Title: TG 16:0_18:1_14:1

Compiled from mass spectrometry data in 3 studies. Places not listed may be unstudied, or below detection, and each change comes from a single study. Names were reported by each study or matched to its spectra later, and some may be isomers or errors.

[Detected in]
U2OS cells (Homo sapiens) — 1 study
blood plasma (Homo sapiens) — 1 study
lung (Mus musculus) — 1 study
lung (Mus musculus with Mycobacterium tuberculosis) — 1 study

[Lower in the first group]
12 weeks after Mycobacterium tuberculosis infection vs uninfected [lung of adult female BALB/c mice]: 1.5× (n=5)